CLK4-associating serine/arginine rich protein (Clasrp), Mus musculus

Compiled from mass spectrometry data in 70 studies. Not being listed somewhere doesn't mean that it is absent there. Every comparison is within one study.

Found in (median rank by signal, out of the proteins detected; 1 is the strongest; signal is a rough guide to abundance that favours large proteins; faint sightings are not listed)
- cultured microglia  no. 540 of 7000 (1 study)
- Th17 cells  no. 1700 of 6000 (1 study)
- primary neurons  no. 2400 of 9200 (1 study)
- spinal cord  no. 2300 of 6900 (1 study)
- activated splenocytes  no. 2400 of 5000 (1 study)
- CD4+ T cells  no. 3200 of 7400 (3 studies, 2600 to 4800)
- lymph node T cells  no. 3100 of 7000 (1 study)
- retina  no. 3000 of 6100 (2 studies, 1500 to 4500)
- CGR8 cells  no. 3300 of 6000 (1 study)
- Th2 cells  no. 3700 of 7200 (2 studies, 2800 to 4600)
- T cells  no. 3800 of 7400 (1 study)
- colon (Mus musculus with Citrobacter rodentium)  no. 3100 of 4700 (1 study)
- immortalized bone marrow-derived macrophages  no. 3200 of 4900 (1 study)
- MH22a cells  no. 3700 of 6300 (1 study)
- embryonic stem cells  no. 3800 of 6400 (3 studies, 2600 to 4300)
- cardiac outflow tract  no. 3800 of 6200 (1 study)
- microglia  no. 4200 of 7200 (4 studies, 3100 to 4900)
- NIH-3T3 cells  no. 3900 of 6200 (2 studies, 3300 to 4500)
- brain  no. 5000 of 9900 (1 study)
- pancreatic cancer cells  no. 4200 of 7100 (1 study)
- CD8+ T cells  no. 4200 of 6900 (6 studies, 1600 to 4600)
- blood progenitor cells  no. 4600 of 8300 (1 study)
- spinal cord stem cell cultures  no. 4500 of 7700 (1 study)
- astrocytes  no. 4100 of 6100 (1 study)
- B cells  no. 4600 of 7500 (1 study)
- IMG microglial cells  no. 4600 of 7300 (1 study)
- spleen  no. 4200 of 6100 (1 study)
- kidney  no. 4500 of 6800 (1 study)
- B16-F10 cells  no. 4700 of 7400 (1 study)
- spermatocytes  no. 4500 of 7000 (1 study)
- spermatogonia  no. 4700 of 7300 (1 study)
- somites  no. 4800 of 7500 (1 study)
- cytotoxic T cells  no. 4500 of 6600 (1 study)
- pluripotent stem cells  no. 4700 of 7000 (1 study)
- round spermatids  no. 4700 of 7000 (1 study)
- anterior presomitic mesoderm  no. 4900 of 7500 (1 study)
- spinal cord macrophages  no. 5100 of 8400 (1 study)
- bone marrow-derived macrophages  no. 5000 of 7800 (1 study)
- cortical neurons  no. 4800 of 7000 (2 studies, 3800 to 5700)
- posterior presomitic mesoderm  no. 4900 of 7400 (1 study)
- fibroblasts  no. 5100 of 7900 (1 study)
- embryonic fibroblasts  no. 5600 of 8200 (3 studies, 4200 to 5800)

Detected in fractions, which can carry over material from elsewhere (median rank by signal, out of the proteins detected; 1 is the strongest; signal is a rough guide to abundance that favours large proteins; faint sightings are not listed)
- embryonic stem cells, chromatin  no. 920 of 7900 (1 study)

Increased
- anti-CD40 + IL-4 (40 h) vs naive [B cells purified from lymph nodes of adult C57BL/6 mice]: 2.4-fold (n=3)
- Lonp1 siRNA knockdown (48 h) vs non-targeting siRNA [immortalized mouse embryonic fibroblasts]: quantified only in LONP1 KD (n=3)
- Clpp knockout plus Lonp1 knockdown vs control [immortalized mouse embryonic fibroblasts]: quantified only in CLPP KO + LONP1 KD (n=3)
- Lonp1 siRNA knockdown vs non-targeting siRNA, both in Clpp knockout cells [immortalized mouse embryonic fibroblasts]: quantified only in CLPP KO + LONP1 KD (n=3)
- valinomycin vs vehicle [mouse NIH-3T3 fibroblasts]: quantified only in Valinomycin (n=3)

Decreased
- LmnaG609G/G609G progeria (Mmp13+/+) vs wild type [aortic arch of 10-week-old mice (formalin-fixed, paraffin-embedded)]: 1.8-fold (n=5)
- activated vs naive [primary B cells from mouse lymph nodes]: 2.4-fold (n=3)
- 48 h vs 0 h [mouse embryonic stem cell-derived gastruloids]: 1.7-fold (n=3)
- 96 h vs 0 h [mouse embryonic stem cell-derived gastruloids]: 1.7-fold (n=3)
- IgE, IL-4 and IL-33 vs untreated [cultured primary mouse mast cells]: 1.6-fold (n=4)
- osmotic stress (sucrose 450 mosm/L, 24 h) vs control medium, both mock transfected [mouse embryonic fibroblast (MEF) cells]: 2.1-fold (n=5)

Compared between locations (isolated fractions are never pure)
- GFP-positive interneurons vs GFP-negative cells, both sham [Mus musculus]: 12-fold higher (n=6)
- kidney vs liver, ZT4 [Mus musculus nuclear extract]: 1.8-fold lower (n=3)

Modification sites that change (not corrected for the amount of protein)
- S285 phosphorylation (Q8CFC7): chronic insulin vs untreated, both insulin-stimulated [mouse 3T3-L1 adipocytes differentiated in culture]: 1.5-fold higher (n=4)
- S285 phosphorylation (Q8CFC7): antimycin A vs untreated, both insulin-stimulated [mouse 3T3-L1 adipocytes differentiated in culture]: 1.7-fold higher (n=4)
- S294 phosphorylation (Q8CFC7): Fgfr2 lacking exon 18 vs full-length Fgfr2 [mouse NMuMG mammary epithelial cells stably expressing the indicated construct]: quantified only in Fgfr2-FL (n=4)
- S335 phosphorylation (Q8CFC7): chronic insulin vs untreated, both insulin-stimulated [mouse 3T3-L1 adipocytes differentiated in culture]: 1.5-fold higher (n=4)
- S437 phosphorylation (Q8CFC7): TrkC D240A;D242A knock-in vs wild type [cortex of 4-6 week-old mice]: 1.5-fold lower (n=4)
- S495 phosphorylation (Q8CFC7): BVD-523 vs no inhibitor, Erk1 R84S, day 3 [mouse NIH3T3 cell clones stably expressing human Erk1]: 5.5-fold higher (n=3)
- S541 phosphorylation (Q8CFC7): 30 min of epiblast-like cell induction vs untreated [mouse embryonic stem cells (E14TG2a) differentiated towards epiblast-like cells]: 2.7-fold lower (n=4)
- S541 phosphorylation (Q8CFC7): 4OHT induction of cRAF-ErT2 (2 h) vs non-induced, both with DMSO [Erk1-knockout, Erk2-null mouse embryonic stem cells expressing analogue-sensitive Erk2 Q103A and inducible cRAF-ErT2]: 1.5-fold higher (n=3)
- S541 phosphorylation (Q8CFC7): 450 mOsm/l medium vs 350 mOsm/l control, both at 37 °C [quiescent primary lung fibroblasts from mice, grown to confluence in culture]: 1.4-fold lower (n=2)
- S541 phosphorylation (Q8CFC7): day 3 vs day 1 after plating, Erk1 R84H [mouse NIH3T3 cell clones stably expressing human Erk1]: 3.3-fold lower (n=3)
- S541 phosphorylation (Q8CFC7): BVD-523 vs no inhibitor, Erk1 R84S, day 3 [mouse NIH3T3 cell clones stably expressing human Erk1]: 2.8-fold lower (n=3)